Title: Caenorhabditis elegans CELE_F22B8.7 MOSC domain-containing protein [O45394]

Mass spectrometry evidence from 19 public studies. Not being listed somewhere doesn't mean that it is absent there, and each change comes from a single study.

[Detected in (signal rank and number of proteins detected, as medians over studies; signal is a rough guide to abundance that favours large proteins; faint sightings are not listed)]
* young adult	rank 1400 of 3000 (2 studies, 620 to 2100)
* whole organism	rank 1700 of 4100 (6 studies, 720 to 3100)
* whole body	rank 2200 of 5100 (3 studies, 650 to 2700)
* larva	rank 1800 of 3300 (1 study)
* whole animal	rank 2400 of 5000 (3 studies, 1200 to 2800)
* dauer larva	rank 2200 of 3100 (1 study)

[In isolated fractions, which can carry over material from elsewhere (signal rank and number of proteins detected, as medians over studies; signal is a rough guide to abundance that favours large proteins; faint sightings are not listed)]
* whole-animal lysate, insoluble fraction	rank 670 of 2700 (1 study)
* whole animal, polysomes	rank 840 of 2900 (1 study)
* whole animal, insoluble fraction	rank 1100 of 3900 (1 study)

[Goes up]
* adult day 5 vs adult day 1, in single whole adult Caenorhabditis elegans worms: 1.6x (n=11)
* day 15 vs day 1 of adulthood, wild type, in whole adult C. elegans worms: 1.5x (n=4)
* adult day 12 vs adult day 2, both control RNAi, in whole adult Caenorhabditis elegans worms fed E. coli HT115: 1.9x (n=5)
* metformin (100 mM) vs untreated, in wild-type worms, in whole wild-type Caenorhabditis elegans worms grown on E. coli: 3.8x (n=3)

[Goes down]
* day 6 vs day 0, wild type, in insoluble protein aggregates from Caenorhabditis elegans: 1.7x (n=3)
* added Sip1 vs no added chaperone, in soluble fraction of lysate from non-synchronized hsp-17 deletion Caenorhabditis elegans heated at 37 °C: 2.5x (n=4)
* tif-1A RNAi vs control RNAi at adult day 12, in whole adult Caenorhabditis elegans worms fed E. coli HT115: 1.6x (n=5)
* 200 µg/mL silica nanoparticles vs water mock control, in whole 4-day-old adult Caenorhabditis elegans EG1285 unc-47p::GFP GABAergic reporter worms: 2.3x (n=6)

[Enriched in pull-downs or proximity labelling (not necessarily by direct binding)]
* TurboID::PRG-1 pull-down vs TurboID::PIE-1 3'UTR control, in TurboID proximity-labelling pull-downs from adult Caenorhabditis elegans: 3x (n=3)